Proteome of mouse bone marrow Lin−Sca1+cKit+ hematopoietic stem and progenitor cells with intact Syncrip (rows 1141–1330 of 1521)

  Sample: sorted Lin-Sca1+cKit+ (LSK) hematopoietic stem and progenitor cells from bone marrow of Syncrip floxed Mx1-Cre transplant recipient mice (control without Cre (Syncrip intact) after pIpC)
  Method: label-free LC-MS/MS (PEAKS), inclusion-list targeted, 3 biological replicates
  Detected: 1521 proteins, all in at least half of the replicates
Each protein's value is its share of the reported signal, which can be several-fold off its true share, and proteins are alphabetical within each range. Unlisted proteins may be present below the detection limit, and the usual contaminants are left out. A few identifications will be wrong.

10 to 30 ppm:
gene,protein
Aatf,Protein AATF
Actn1,Alpha-actinin-1
Ada,Adenosine deaminase
Adi1,Acireductone dioxygenase
Agps,"Alkyldihydroxyacetonephosphate synthase, peroxisomal"
Anxa4,Annexin A4
Anxa7,Annexin A7
Ap1b1,AP-1 complex subunit beta-1
Apeh,Acylamino-acid-releasing enzyme
Arhgap1,Rho GTPase-activating protein 1
Arid1a,AT-rich interactive domain-containing protein 1A
Arl3,ADP-ribosylation factor-like protein 3
Arrb1,Beta-arrestin-1
Atad3a,ATPase family AAA domain-containing protein 3A
Atp6v1a,V-type proton ATPase catalytic subunit A
Atp6v1e1,V-type proton ATPase subunit E 1
Bop1,Ribosome biogenesis protein BOP1
Brd4,Bromodomain-containing protein 4
Casp8,Caspase-8
Ccdc12,Coiled-coil domain-containing protein 12
Cenpv,Centromere protein V
Chdh,"Choline dehydrogenase, mitochondrial"
Cherp,Calcium homeostasis endoplasmic reticulum protein
Chlsn,Cholesin
Ciapin1,Anamorsin
Ckap4,Cytoskeleton-associated protein 4
Cpne2,Copine-2
Cpne3,Copine-3
Cpsf2,Cleavage and polyadenylation specificity factor subunit 2
Cpt1a,"Carnitine O-palmitoyltransferase 1, liver isoform"
Crkl,Crk-like protein
Ctsc,Dipeptidyl peptidase 1
Cul4b,Cullin-4B
Cux1,Homeobox protein cut-like 1
Czib,CXXC motif containing zinc binding protein
Dctn1,Dynactin subunit 1
Ddi2,Protein DDI1 homolog 2
Ddx27,Probable ATP-dependent RNA helicase DDX27
Diaph1,Protein diaphanous homolog 1
Dis3,Exosome complex exonuclease RRP44
Dnajc2,DnaJ homolog subfamily C member 2
Dnajc3,DnaJ homolog subfamily C member 3
Dnajc7,DnaJ homolog subfamily C member 7
Dnttip2,Deoxynucleotidyltransferase terminal-interacting protein 2
Dtymk,Thymidylate kinase
Dync1i2,Cytoplasmic dynein 1 intermediate chain 2
Dynll1,"Dynein light chain 1, cytoplasmic"
Ecpas,Proteasome adapter and scaffold protein ECM29
Eif1ax,"Eukaryotic translation initiation factor 1A, X-chromosomal"
Emb,Embigin
Enoph1,Enolase-phosphatase E1
Etfdh,"Electron transfer flavoprotein-ubiquinone oxidoreductase, mitochondrial"
Fam98a,Protein FAM98A
Fam98b,Protein FAM98B
Fdps,Farnesyl pyrophosphate synthase
Fip1l1,Pre-mRNA 3'-end-processing factor FIP1
Frg1,Protein FRG1
Gfus,GDP-L-fucose synthase
Gtpbp1,GTP-binding protein 1
Hdac2,Histone deacetylase 2
Hddc2,5'-deoxynucleotidase HDDC2
Hdhd2,Haloacid dehalogenase-like hydrolase domain-containing protein 2
Hibch,"3-hydroxyisobutyryl-CoA hydrolase, mitochondrial"
Hmbs,Porphobilinogen deaminase
Htatsf1,17S U2 SnRNP complex component HTATSF1
Htra2,"Serine protease HTRA2, mitochondrial"
Ik,Protein Red
Ikzf1,DNA-binding protein Ikaros
Il16,Pro-interleukin-16
Imp3,U3 small nucleolar ribonucleoprotein protein IMP3
Inpp5d,"Phosphatidylinositol 3,4,5-trisphosphate 5-phosphatase 1"
Itgb2,Integrin beta-2
Ivd,"Isovaleryl-CoA dehydrogenase, mitochondrial"
Letm1,Mitochondrial proton/calcium exchanger protein
Lrrc47,Leucine-rich repeat-containing protein 47
Lsm4,U6 snRNA-associated Sm-like protein LSm4
Luc7l,Putative RNA-binding protein Luc7-like 1
Lzic,Protein LZIC
Magohb,Protein mago nashi homolog 2
Mak16,Protein MAK16 homolog
Man2b1,Lysosomal alpha-mannosidase
Mapk14,Mitogen-activated protein kinase 14
Mapre2,Microtubule-associated protein RP/EB family member 2
Mbd3,Methyl-CpG-binding domain protein 3
Mcfd2,Multiple coagulation factor deficiency protein 2 homolog
Mcmbp,Mini-chromosome maintenance complex-binding protein
Me2,"NAD-dependent malic enzyme, mitochondrial"
Mecr,"Enoyl-[acyl-carrier-protein] reductase, mitochondrial"
Mndal,Myeloid cell nuclear differentiation antigen-like protein
Mrpl49,Large ribosomal subunit protein mL49
Mrps15,Small ribosomal subunit protein uS15m
Mrps23,Small ribosomal subunit protein mS23
Mrps9,Small ribosomal subunit protein uS9m
Msh6,DNA mismatch repair protein Msh6
Naa15,"N-alpha-acetyltransferase 15, NatA auxiliary subunit"
Nampt,Nicotinamide phosphoribosyltransferase
Napa,Alpha-soluble NSF attachment protein
Ncbp1,Nuclear cap-binding protein subunit 1
Ncf4,Neutrophil cytosol factor 4
Ndufb5,"NADH dehydrogenase [ubiquinone] 1 beta subcomplex subunit 5, mitochondrial"
Nfkb1,Nuclear factor NF-kappa-B p105 subunit
Nifk,MKI67 FHA domain-interacting nucleolar phosphoprotein
Noc3l,Nucleolar complex protein 3 homolog
Nup155,Nuclear pore complex protein Nup155
Nup214,Nuclear pore complex protein Nup214
Nup54,Nuclear pore complex protein Nup54
Nxf1,Nuclear RNA export factor 1
Ociad1,OCIA domain-containing protein 1
Ogt,UDP-N-acetylglucosamine--peptide N-acetylglucosaminyltransferase 110 kDa subunit
P10404,MLV-related proviral Env polyprotein
Padi4,Protein-arginine deiminase type-4
Pcbp2,Poly(rC)-binding protein 2
Pcyt1a,Choline-phosphate cytidylyltransferase A
Pgp,Glycerol-3-phosphate phosphatase
Pola1,DNA polymerase alpha catalytic subunit
Pold3,DNA polymerase delta subunit 3
Polr1c,DNA-directed RNA polymerases I and III subunit RPAC1
Polr2c,DNA-directed RNA polymerase II subunit RPB3
Polr2d,DNA-directed RNA polymerase II subunit RPB4
Polr2i,DNA-directed RNA polymerase II subunit RPB9
Ppig,Peptidyl-prolyl cis-trans isomerase G
Ppih,Peptidyl-prolyl cis-trans isomerase H
Ppil3,Peptidyl-prolyl cis-trans isomerase-like 3
Ppp1r7,Protein phosphatase 1 regulatory subunit 7
Ppp4r2,Serine/threonine-protein phosphatase 4 regulatory subunit 2
Ppp5c,Serine/threonine-protein phosphatase 5
Prdx4,Peroxiredoxin-4
Prmt5,Protein arginine N-methyltransferase 5
Prorsd1,Prolyl-tRNA synthetase associated domain-containing protein 1
Prpf3,U4/U6 small nuclear ribonucleoprotein Prp3
Psmd14,26S proteasome non-ATPase regulatory subunit 14
Purb,Transcriptional regulator protein Pur-beta
Rab8b,Ras-related protein Rab-8B
Rad21,Double-strand-break repair protein rad21 homolog
Rbm15,RNA-binding protein 15
Rbm17,Splicing factor 45
Rbm22,Pre-mRNA-splicing factor RBM22
Rbm28,RNA-binding protein 28
Rbm42,RNA-binding protein 42
Rexo2,"Oligoribonuclease, mitochondrial"
Rfc2,Replication factor C subunit 2
Rfc3,Replication factor C subunit 3
Rnaseh2c,Ribonuclease H2 subunit C
Rpe,Ribulose-phosphate 3-epimerase
Rrp12,RRP12-like protein
Rrs1,Ribosome biogenesis regulatory protein homolog
Rtf2,Replication termination factor 2
Sart1,U4/U6.U5 tri-snRNP-associated protein 1
Scamp3,Secretory carrier-associated membrane protein 3
Selenof,Selenoprotein F
Septin1,Septin-1
Septin11,Septin-11
Sgta,Small glutamine-rich tetratricopeptide repeat-containing protein alpha
Skic8,Superkiller complex protein 8
Slirp,"SRA stem-loop-interacting RNA-binding protein, mitochondrial"
Slk,STE20-like serine/threonine-protein kinase
Smc4,Structural maintenance of chromosomes protein 4
Snx6,Sorting nexin-6
Sp110,Sp110 nuclear body protein
Sp3,Transcription factor Sp3
Srp19,Signal recognition particle 19 kDa protein
Srp9,Signal recognition particle 9 kDa protein
Srprb,Signal recognition particle receptor subunit beta
Srsf6,Serine/arginine-rich splicing factor 6
Stat3,Signal transducer and activator of transcription 3
Sucla2,"Succinate--CoA ligase [ADP-forming] subunit beta, mitochondrial"
Sugt1,Protein SGT1 homolog
Tap1,Antigen peptide transporter 1
Tbl1xr1,F-box-like/WD repeat-containing protein TBL1XR1
Timm44,Mitochondrial import inner membrane translocase subunit TIM44
Tmx1,Thioredoxin-related transmembrane protein 1
Tuba1c,Tubulin alpha-1C chain
Txndc12,Thioredoxin domain-containing protein 12
U2surp,U2 snRNP-associated SURP motif-containing protein
Uap1l1,UDP-N-acetylhexosamine pyrophosphorylase-like protein 1
Ube2m,NEDD8-conjugating enzyme Ubc12
Ubxn7,UBX domain-containing protein 7
Usp39,Ubiquitin carboxyl-terminal hydrolase 39
Utp3,Something about silencing protein 10
Vasp,Vasodilator-stimulated phosphoprotein
Vcl,Vinculin
Wdr46,WD repeat-containing protein 46
Wdr74,WD repeat-containing protein 74
Wdr82,WD repeat-containing protein 82
Xpo5,Exportin-5
Ythdf3,YTH domain-containing family protein 3
Yy1,Transcriptional repressor protein YY1
Zc3h15,Zinc finger CCCH domain-containing protein 15
Znf706,Zinc finger protein 706
Zyx,Zyxin